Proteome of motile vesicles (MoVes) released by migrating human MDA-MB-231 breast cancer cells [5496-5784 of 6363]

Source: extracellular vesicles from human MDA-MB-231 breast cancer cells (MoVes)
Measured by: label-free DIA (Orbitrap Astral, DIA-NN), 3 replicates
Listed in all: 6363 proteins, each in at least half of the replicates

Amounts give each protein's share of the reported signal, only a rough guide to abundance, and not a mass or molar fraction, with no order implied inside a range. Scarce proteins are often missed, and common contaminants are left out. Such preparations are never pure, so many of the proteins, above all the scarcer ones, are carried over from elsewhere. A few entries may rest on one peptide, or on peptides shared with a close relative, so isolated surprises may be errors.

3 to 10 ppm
ABLIM1 (Actin-binding LIM protein 1): annotated in: cytoplasm and cytoskeleton; ABTB2 (Ankyrin repeat and BTB/POZ domain-containing protein 2); ACKR3 (Atypical chemokine receptor 3): annotated in: cell membrane and early endosome; ADAMTS1 (A disintegrin and metalloproteinase with thrombospondin motifs 1): annotated in: secreted and extracellular space; ADIPOR2 (Adiponectin receptor protein 2): annotated in: cell membrane; AHR (Aryl hydrocarbon receptor): annotated in: cytoplasm and nucleus; AKT1S1 (Proline-rich AKT1 substrate 1): annotated in: cytoplasm and cytosol; ALPP (Alkaline phosphatase, placental type): annotated in: cell membrane; ANK1 (Ankyrin-1): annotated in: cytoplasm and cytoskeleton; AP1AR (AP-1 complex-associated regulatory protein): annotated in: Golgi and late endosome; AP5S1 (AP-5 complex subunit sigma-1): annotated in: cytoplasm and cytosol; APBA3 (Amyloid-beta A4 precursor protein-binding family A member 3): annotated in: cytoplasm and perinuclear region; AREG (Amphiregulin): annotated in: membrane; ARHGAP22 (Rho GTPase-activating protein 22): annotated in: cytoplasm and nucleus; ARL6 (ADP-ribosylation factor-like protein 6): annotated in: cell projection and cilium membrane; ASCC1 (Activating signal cointegrator 1 complex subunit 1): annotated in: nucleus; ATE1 (Arginyl-tRNA--protein transferase 1): annotated in: nucleus and cytoplasm.
ATG4B (Cysteine protease ATG4B): annotated in: cytoplasm and cytosol; ATXN2 (Ataxin-2): annotated in: cytoplasm; ATXN2L (Ataxin-2-like protein): annotated in: membrane and cytoplasm; AURKAIP1 (Small ribosomal subunit protein mS38): annotated in: mitochondrion and nucleus; BACC1 (BPTF-associated chromatin complex component 1): annotated in: nucleus; BCAS2 (Pre-mRNA-splicing factor SPF27): annotated in: nucleus and nucleolus; BIRC5 (Baculoviral IAP repeat-containing protein 5): annotated in: cytoplasm and nucleus; BOD1L1 (Biorientation of chromosomes in cell division protein 1-like 1): annotated in: chromosome; BRCC3 (Lys-63-specific deubiquitinase BRCC36): annotated in: nucleus and cytoplasm; C1orf43 (Protein C1orf43): annotated in: membrane and Golgi; CAB39L (Calcium-binding protein 39-like); CBX1 (Chromobox protein homolog 1): annotated in: nucleus; CCDC69 (Coiled-coil domain-containing protein 69): annotated in: cytoplasm and cytoskeleton; CCNC (Cyclin-C): annotated in: nucleus; CCNDBP1 (Cyclin-D1-binding protein 1): annotated in: cytoplasm and nucleus; CENPM (Centromere protein M): annotated in: nucleus and cytoplasm; CEP170 (Centrosomal protein of 170 kDa): annotated in: cytoplasm and cytoskeleton.
CFB (Complement factor B): annotated in: secreted and cell surface; CFP (Properdin): annotated in: secreted; CHD1 (Chromodomain-helicase-DNA-binding protein 1): annotated in: nucleus and cytoplasm; CHRNB1 (Acetylcholine receptor subunit beta): annotated in: postsynaptic cell membrane and cell membrane; CHST10 (Carbohydrate sulfotransferase 10): annotated in: Golgi; CKMT2 (Creatine kinase S-type, mitochondrial): annotated in: mitochondrion; CLCN6 (H(+)/Cl(-) exchange transporter 6): annotated in: late endosome membrane; CLDN7 (Claudin-7): annotated in: cell membrane and basolateral cell membrane; CNEP1R1 (Nuclear envelope phosphatase-regulatory subunit 1): annotated in: nucleus and cytoplasm; CNOT3 (CCR4-NOT transcription complex subunit 3): annotated in: cytoplasm and nucleus; COG5 (Conserved oligomeric Golgi complex subunit 5): annotated in: cytoplasm and cytosol; COG8 (Conserved oligomeric Golgi complex subunit 8): annotated in: Golgi; COL6A3 (Collagen alpha-3(VI) chain): annotated in: secreted and extracellular space; CPN1 (Carboxypeptidase N catalytic chain): annotated in: secreted and extracellular space; CPQ (Carboxypeptidase Q): annotated in: endoplasmic reticulum and Golgi; CPTP (Ceramide-1-phosphate transfer protein): annotated in: cytoplasm and cytosol; CREB1 (Cyclic AMP-responsive element-binding protein 1): annotated in: nucleus.
CRISPLD2 (Cysteine-rich secretory protein LCCL domain-containing 2): annotated in: secreted; CRNKL1 (Crooked neck-like protein 1): annotated in: nucleus; CST4 (Cystatin-S): annotated in: secreted; CWF19L1 (CWF19-like protein 1); CZIB (CXXC motif containing zinc binding protein); DAZAP1 (DAZ-associated protein 1): annotated in: cytoplasm and nucleus; DCAF1 (DDB1- and CUL4-associated factor 1): annotated in: cytoplasm and nucleus; DCAKD (Dephospho-CoA kinase domain-containing protein); DCPS (m7GpppX diphosphatase): annotated in: cytoplasm and nucleus; DCTN5 (Dynactin subunit 5): annotated in: cytoplasm and cytoskeleton; DES (Desmin): annotated in: cytoplasm and myofibril; DLGAP5 (Disks large-associated protein 5): annotated in: nucleus and cytoplasm; DNAJB9 (DnaJ homolog subfamily B member 9): annotated in: endoplasmic reticulum; DNAJC21 (DnaJ homolog subfamily C member 21): annotated in: cytoplasm and nucleus; DOK1 (Docking protein 1): annotated in: cytoplasm and nucleus; DRAP1 (Dr1-associated corepressor): annotated in: nucleus; EDC3 (Enhancer of mRNA-decapping protein 3): annotated in: cytoplasm and p-body.
EEF1A2 (Elongation factor 1-alpha 2): annotated in: endoplasmic reticulum; EEPD1 (Endonuclease/exonuclease/phosphatase family domain-containing protein 1); EGLN1 (Egl nine homolog 1): annotated in: cytoplasm and nucleus; ENTR1 (Endosome-associated-trafficking regulator 1): annotated in: cytoplasm and early endosome; ENTREP3 (Protein ENTREP3): annotated in: membrane; EPB41L4B (Band 4.1-like protein 4B): annotated in: cytoplasm and cell junction; EPPK1 (Epiplakin): annotated in: cytoplasm and cytoskeleton; EVI5L (EVI5-like protein); FABP1 (Fatty acid-binding protein, liver): annotated in: cytoplasm; FAM20C (Extracellular serine/threonine protein kinase FAM20C): annotated in: Golgi and secreted; FAM83G (Protein FAM83G): annotated in: cytoplasm and cytosol; FJX1 (Four-jointed box protein 1): annotated in: secreted; FNDC3A (Fibronectin type-III domain-containing protein 3A): annotated in: Golgi; FRG1 (Protein FRG1): annotated in: nucleus and cajal body; FXYD5 (FXYD domain-containing ion transport regulator 5): annotated in: cell membrane and basolateral cell membrane; GAB1 (GRB2-associated-binding protein 1); GALT (Galactose-1-phosphate uridylyltransferase).
GAN (Gigaxonin): annotated in: cytoplasm and cytoskeleton; GATAD2A (Transcriptional repressor p66-alpha): annotated in: nucleus and chromosome; GATD1 (Glutamine amidotransferase-like class 1 domain-containing protein 1): annotated in: secreted and early endosome; GGA3 (ADP-ribosylation factor-binding protein GGA3): annotated in: Golgi and endosome membrane; GLYCTK (Glycerate kinase): annotated in: cytoplasm and mitochondrion; GNG7 (Guanine nucleotide-binding protein G(I)/G(S)/G(O) subunit gamma-7): annotated in: cell membrane; GOLGA2 (Golgin subfamily A member 2): annotated in: Golgi and endoplasmic reticulum; GPC6 (Glypican-6): annotated in: cell membrane and secreted; GPSM1 (G-protein-signaling modulator 1): annotated in: cytoplasm and cytosol; GPSM2 (G-protein-signaling modulator 2): annotated in: cytoplasm and cell cortex; GRAMD1A (Protein Aster-A): annotated in: endoplasmic reticulum and cell membrane; GSKIP (GSK3B-interacting protein): annotated in: cytoplasm and nucleus; GSTA5 (Glutathione S-transferase A5): annotated in: cytoplasm; GTF3C2 (General transcription factor 3C polypeptide 2): annotated in: nucleus; GTF3C4 (General transcription factor 3C polypeptide 4): annotated in: nucleus; GTF3C5 (General transcription factor 3C polypeptide 5): annotated in: nucleus; HAUS1 (HAUS augmin-like complex subunit 1): annotated in: cytoplasm and cytoskeleton.
HDAC1 (Histone deacetylase 1): annotated in: nucleus; HGD (Homogentisate 1,2-dioxygenase); HNRNPLL (Heterogeneous nuclear ribonucleoprotein L-like); HPS3 (BLOC-2 complex member HPS3): annotated in: cytoplasm and cytosol; HS3ST1 (Heparan sulfate glucosamine 3-O-sulfotransferase 1): annotated in: Golgi; IFITM2 (Interferon-induced transmembrane protein 2): annotated in: cell membrane and lysosome; IFT74 (Intraflagellar transport protein 74 homolog): annotated in: cell projection and cilium; INPP4B (Inositol polyphosphate 4-phosphatase type II); INTS13 (Integrator complex subunit 13): annotated in: nucleus and cytoplasm; INTS3 (Integrator complex subunit 3): annotated in: nucleus and cytoplasm; ITPK1 (Inositol-tetrakisphosphate 1-kinase); ITSN2 (Intersectin-2): annotated in: cytoplasm; JPT1 (Jupiter microtubule associated homolog 1): annotated in: nucleus and cytoplasm; KHNYN (Protein KHNYN); KIF1C (Kinesin-like protein KIF1C): annotated in: cytoplasm and cytoskeleton; KIFC3 (Kinesin-like protein KIFC3): annotated in: cell junction and adherens junction; KLC4 (Kinesin light chain 4): annotated in: cytoplasm and cytoskeleton.
KLHDC2 (Kelch domain-containing protein 2): annotated in: nucleus; KLHL22 (Kelch-like protein 22): annotated in: cytoplasm and cytosol; LAT2 (Linker for activation of T-cells family member 2): annotated in: cell membrane; LDLRAD3 (Low-density lipoprotein receptor class A domain-containing protein 3): annotated in: cell membrane; LHFPL2 (LHFPL tetraspan subfamily member 2 protein): annotated in: membrane; LIG3 (DNA ligase 3): annotated in: mitochondrion and nucleus; LIMK1 (LIM domain kinase 1): annotated in: cytoplasm and nucleus; LMTK2 (Serine/threonine-protein kinase LMTK2): annotated in: membrane; LOX (Protein-lysine 6-oxidase): annotated in: secreted and extracellular space; LPIN1 (Phosphatidate phosphatase LPIN1): annotated in: cytoplasm and cytosol; LPIN3 (Phosphatidate phosphatase LPIN3): annotated in: nucleus; LTBP4 (Latent-transforming growth factor beta-binding protein 4): annotated in: secreted and extracellular space; MAN2C1 (Alpha-mannosidase 2C1): annotated in: cytoplasm; MAP1LC3A (Microtubule-associated protein 1 light chain 3 alpha): annotated in: cytoplasmic vesicle and autophagosome membrane; MARVELD2 (MARVEL domain-containing protein 2): annotated in: cell membrane and cell junction; MDN1 (Midasin): annotated in: nucleus and nucleolus; MED12 (Mediator of RNA polymerase II transcription subunit 12): annotated in: nucleus.
MED16 (Mediator of RNA polymerase II transcription subunit 16): annotated in: nucleus; MELK (Maternal embryonic leucine zipper kinase): annotated in: cell membrane; METTL5 (rRNA N(6)-adenosine-methyltransferase METTL5): annotated in: nucleus and presynapse; MFN2 (Mitofusin-2): annotated in: mitochondrion; MFSD14A (Hippocampus abundant transcript 1 protein): annotated in: membrane; MFSD9 (Major facilitator superfamily domain-containing protein 9): annotated in: membrane; MIB1 (E3 ubiquitin-protein ligase MIB1): annotated in: cytoplasm and cytoskeleton; MLPH (Melanophilin): annotated in: cytoplasm; MOCOS (Molybdenum cofactor sulfurase); MON1B (Vacuolar fusion protein MON1 homolog B); MORF4L2 (Mortality factor 4-like protein 2): annotated in: nucleus; MSRA (Mitochondrial peptide methionine sulfoxide reductase): annotated in: mitochondrion and cytoplasm; MTMR6 (Phosphatidylinositol-3,5-bisphosphate 3-phosphatase MTMR6): annotated in: cytoplasm and endoplasmic reticulum; MUC1 (Mucin-1): annotated in: apical cell membrane and secreted; MYH14 (Myosin-14); NAPB (Beta-soluble NSF attachment protein): annotated in: membrane; NAPRT (Nicotinate phosphoribosyltransferase): annotated in: cytoplasm and cytosol.
NCAPD3 (Condensin-2 complex subunit D3): annotated in: nucleus; NDE1 (Nuclear distribution protein nudE homolog 1): annotated in: cytoplasm and cytoskeleton; NEDD1 (Protein NEDD1): annotated in: cytoplasm and cytoskeleton; NHS (Actin remodeling regulator NHS): annotated in: apical cell membrane and cell projection; NIFK (MKI67 FHA domain-interacting nucleolar phosphoprotein): annotated in: nucleus and nucleolus; NIP7 (60S ribosome subunit biogenesis protein NIP7 homolog): annotated in: nucleus and nucleolus; NKX2-4 (Homeobox protein Nkx-2.4): annotated in: nucleus; NLRP2 (NACHT, LRR and PYD domains-containing protein 2): annotated in: cytoplasm; NRF1 (Nuclear respiratory factor 1): annotated in: nucleus; NTN4 (Netrin-4): annotated in: secreted and extracellular space; NUBP2 (Cytosolic Fe-S cluster assembly factor NUBP2): annotated in: nucleus and cytoplasm; OPLAH (5-oxoprolinase): annotated in: cytoplasm and cytosol; OSBPL5 (Oxysterol-binding protein-related protein 5): annotated in: endoplasmic reticulum; OTUB2 (Ubiquitin thioesterase OTUB2); OXR1 (Oxidation resistance protein 1): annotated in: mitochondrion; PAQR3 (Progestin and adipoQ receptor family member 3): annotated in: Golgi; PARN (Poly(A)-specific ribonuclease PARN): annotated in: nucleus and cytoplasm.
PDGFRB (Platelet-derived growth factor receptor beta): annotated in: cell membrane and cytoplasmic vesicle; PDRG1 (p53 and DNA damage-regulated protein 1): annotated in: cytoplasm; PES1 (Pescadillo homolog): annotated in: nucleus and nucleolus; PFKFB4 (6-phosphofructo-2-kinase/fructose-2,6-bisphosphatase 4); PGGT1B (Geranylgeranyl transferase type-1 subunit beta); PHACTR4 (Phosphatase and actin regulator 4): annotated in: cytoplasm and cell projection; PHTF1 (Protein PHTF1): annotated in: endoplasmic reticulum and Golgi; PI4KB (Phosphatidylinositol 4-kinase beta): annotated in: endomembrane system and mitochondrion; PIGL (N-acetylglucosaminyl-phosphatidylinositol de-N-acetylase): annotated in: endoplasmic reticulum; PIGM (GPI alpha-1,4-mannosyltransferase I, catalytic subunit): annotated in: endoplasmic reticulum; PIGO (GPI ethanolamine phosphate transferase 3, catalytic subunit): annotated in: endoplasmic reticulum; PIK3CD (Phosphatidylinositol 4,5-bisphosphate 3-kinase catalytic subunit delta isoform): annotated in: cytoplasm; PIK3R1 (Phosphatidylinositol 3-kinase regulatory subunit alpha); PMEPA1 (Protein TMEPAI): annotated in: early endosome membrane and Golgi; PMS2P11 (Putative postmeiotic segregation increased 2-like protein 11); POLR2J (DNA-directed RNA polymerase II subunit RPB11-a): annotated in: nucleus; PPIL3 (Peptidyl-prolyl cis-trans isomerase-like 3).
PPP1R12C (Protein phosphatase 1 regulatory subunit 12C): annotated in: cytoplasm and cytoskeleton; PPP1R21 (Protein phosphatase 1 regulatory subunit 21): annotated in: early endosome; PPP2R2D (Serine/threonine-protein phosphatase 2A 55 kDa regulatory subunit B delta isoform): annotated in: cytoplasm; PPP6R2 (Serine/threonine-protein phosphatase 6 regulatory subunit 2): annotated in: cytoplasm; PRMT7 (Protein arginine N-methyltransferase 7): annotated in: cytoplasm and cytosol; PRPF4 (U4/U6 small nuclear ribonucleoprotein Prp4): annotated in: nucleus; PSD3 (PH and SEC7 domain-containing protein 3): annotated in: cell membrane and cell projection; PSEN2 (Presenilin-2): annotated in: endoplasmic reticulum and Golgi; PSMB10 (Proteasome subunit beta type-10): annotated in: cytoplasm and nucleus; PTBP3 (Polypyrimidine tract-binding protein 3); PTPN2 (Tyrosine-protein phosphatase non-receptor type 2): annotated in: endoplasmic reticulum and nucleus; PTPRB (Receptor-type tyrosine-protein phosphatase beta): annotated in: membrane; RAB28 (Ras-related protein Rab-28): annotated in: cell membrane and cytoplasm; RANBP10 (Ran-binding protein 10): annotated in: cytoplasm and cytosol; RANBP3 (Ran-binding protein 3): annotated in: cytoplasm and nucleus; RAVER1 (Ribonucleoprotein PTB-binding 1): annotated in: nucleus and cytoplasm; RBSN (Rabenosyn-5): annotated in: cell membrane and early endosome membrane.
RECK (Reversion-inducing cysteine-rich protein with Kazal motifs): annotated in: cell membrane; RGL2 (Ral guanine nucleotide dissociation stimulator-like 2); RGMB (Repulsive guidance molecule B): annotated in: cell membrane and membrane raft; RIPK4 (Receptor-interacting serine/threonine-protein kinase 4): annotated in: cytoplasm and membrane; RNASET2 (Ribonuclease T2): annotated in: secreted and lysosome; RNF7 (RING-box protein 2): annotated in: cytoplasm and nucleus; RNMT (mRNA cap guanine-N(7) methyltransferase): annotated in: nucleus; RPL36A (Large ribosomal subunit protein eL42): annotated in: cytoplasm; RPP25L (Ribonuclease P protein subunit p25-like protein): annotated in: nucleus; RRN3 (RNA polymerase I-specific transcription initiation factor RRN3): annotated in: nucleus and nucleolus; RRP1 (Ribosomal RNA processing protein 1 homolog A): annotated in: nucleus and nucleolus; RRP1B (Ribosomal RNA processing protein 1 homolog B): annotated in: nucleus and nucleolus; RSAD1 (Radical S-adenosyl methionine domain-containing protein 1, mitochondrial): annotated in: mitochondrion; RXRB (Retinoic acid receptor RXR-beta): annotated in: nucleus and cytoplasm; SAFB (Scaffold attachment factor B1): annotated in: nucleus; SAV1 (Protein salvador homolog 1): annotated in: nucleus and cytoplasm; SDE2 (Splicing regulator SDE2): annotated in: nucleus and cytoplasm.
SH2B1 (SH2B adapter protein 1): annotated in: cytoplasm and membrane; SHISA2 (Protein shisa-2 homolog): annotated in: endoplasmic reticulum; SHPK (Sedoheptulokinase): annotated in: cytoplasm; SKA3 (Spindle and kinetochore-associated protein 3): annotated in: cytoplasm and cytoskeleton; SLC18A3 (Vesicular acetylcholine transporter): annotated in: cytoplasmic vesicle and secretory vesicle; SLC22A23 (Solute carrier family 22 member 23): annotated in: membrane; SLC35E4 (Solute carrier family 35 member E4): annotated in: membrane; SLC36A1 (Proton-coupled amino acid transporter 1): annotated in: cell membrane and apical cell membrane; SLC39A11 (Zinc transporter ZIP11): annotated in: cell membrane and nucleus; SLC8B1 (Mitochondrial sodium/calcium exchanger protein): annotated in: mitochondrion; SLCO3A1 (Solute carrier organic anion transporter family member 3A1): annotated in: basolateral cell membrane and apical cell membrane; SMAP2 (Stromal membrane-associated protein 2): annotated in: cytoplasm; SMARCAD1 (SWI/SNF-related matrix-associated actin-dependent regulator of chromatin subfamily A containing DEAD/H box 1): annotated in: nucleus and chromosome; SMCR8 (Guanine nucleotide exchange protein SMCR8): annotated in: cytoplasm and nucleus; SMG5 (Nonsense-mediated mRNA decay factor SMG5): annotated in: cytoplasm and nucleus; SNX14 (Sorting nexin-14): annotated in: lysosome and late endosome membrane; SNX7 (Sorting nexin-7): annotated in: early endosome membrane.
SPIRE1 (Protein spire homolog 1): annotated in: cytoplasm and cytoskeleton; SPRED2 (Sprouty-related, EVH1 domain-containing protein 2): annotated in: cell membrane and cytoplasmic vesicle; SPTBN2 (Spectrin beta chain, non-erythrocytic 2): annotated in: cytoplasm and cytoskeleton; SRCAP (Helicase SRCAP): annotated in: nucleus; STARD10 (START domain-containing protein 10): annotated in: cell projection and cilium; STIM2 (Stromal interaction molecule 2): annotated in: endoplasmic reticulum; STRIP1 (Striatin-interacting protein 1): annotated in: cytoplasm; STX17 (Syntaxin-17): annotated in: endoplasmic reticulum and smooth endoplasmic reticulum membrane; SUSD3 (Sushi domain-containing protein 3): annotated in: cell membrane; SYNJ1 (Synaptojanin-1): annotated in: cytoplasm and perinuclear region; SYNRG (Synergin gamma): annotated in: cytoplasm and Golgi; SYT2 (Synaptotagmin-2): annotated in: cytoplasmic vesicle and secretory vesicle; TANGO6 (Transport and Golgi organization protein 6 homolog): annotated in: membrane; TBCEL (Tubulin-specific chaperone cofactor E-like protein): annotated in: cytoplasm and cytoskeleton; TEKTL1 (Tektin-like protein 1): annotated in: cytoplasm and cytoskeleton; TEP1 (Telomerase protein component 1): annotated in: nucleus and chromosome; TMEM127 (Transmembrane protein 127): annotated in: cell membrane and cytoplasm.
TMEM9 (Proton-transporting V-type ATPase complex assembly regulator TMEM9): annotated in: lysosome and late endosome membrane; TNFSF10 (Tumor necrosis factor ligand superfamily member 10): annotated in: cell membrane and secreted; TNIK (TRAF2 and NCK-interacting protein kinase): annotated in: nucleus and cytoplasm; TOE1 (Target of EGR1 protein 1): annotated in: nucleus and nucleolus; TONSL (Tonsoku-like protein): annotated in: nucleus and chromosome; TP53 (Cellular tumor antigen p53): annotated in: cytoplasm and nucleus; TP53RK (EKC/KEOPS complex subunit TP53RK): annotated in: cytoplasm and nucleus; TRAPPC10 (Trafficking protein particle complex subunit 10): annotated in: Golgi; TRIM33 (E3 ubiquitin-protein ligase TRIM33): annotated in: nucleus; TRIQK (Triple QxxK/R motif-containing protein): annotated in: endoplasmic reticulum; TTC21B (Tetratricopeptide repeat protein 21B): annotated in: cytoplasm and cytoskeleton; UBAC1 (Ubiquitin-associated domain-containing protein 1): annotated in: cytoplasm; UBAP2L (Ubiquitin-associated protein 2-like): annotated in: nucleus and chromosome; UBFD1 (Ubiquitin domain-containing protein UBFD1); UNC13B (Protein unc-13 homolog B): annotated in: cytoplasm and membrane; UPRT (Uracil phosphoribosyltransferase homolog): annotated in: cytoplasm and nucleus; URB2 (Unhealthy ribosome biogenesis protein 2 homolog): annotated in: nucleus and nucleolus.
USP4 (Ubiquitin carboxyl-terminal hydrolase 4): annotated in: cytoplasm and nucleus; UTP4 (U3 small nucleolar RNA-associated protein 4 homolog): annotated in: nucleus and nucleolus; VPS26C (Vacuolar protein sorting-associated protein 26C): annotated in: endosome; VPS8 (Vacuolar protein sorting-associated protein 8 homolog): annotated in: early endosome; VTI1A (Vesicle transport through interaction with t-SNAREs homolog 1A): annotated in: cytoplasmic vesicle and Golgi; WDR12 (Ribosome biogenesis protein WDR12): annotated in: nucleus and nucleolus; WDR18 (WD repeat-containing protein 18): annotated in: nucleus and nucleolus; WDR45B (WD repeat domain phosphoinositide-interacting protein 3): annotated in: preautophagosomal structure and lysosome; WDR47 (WD repeat-containing protein 47): annotated in: cytoplasm and cytoskeleton; WIPF2 (WAS/WASL-interacting protein family member 2): annotated in: cytoplasm and cytoskeleton; WRNIP1 (ATPase WRNIP1): annotated in: nucleus and cytoplasm; WWC2 (Protein WWC2): annotated in: cytoplasm and cytosol; XRCC1 (DNA repair protein XRCC1): annotated in: nucleus and chromosome; ZBTB8OS (Protein archease); ZEB1 (Zinc finger E-box-binding homeobox 1): annotated in: nucleus; ZG16B (Pancreatic adenocarcinoma up-regulated factor): annotated in: secreted and cytoplasm; ZIC1 (Zinc finger protein ZIC 1): annotated in: nucleus and cytoplasm.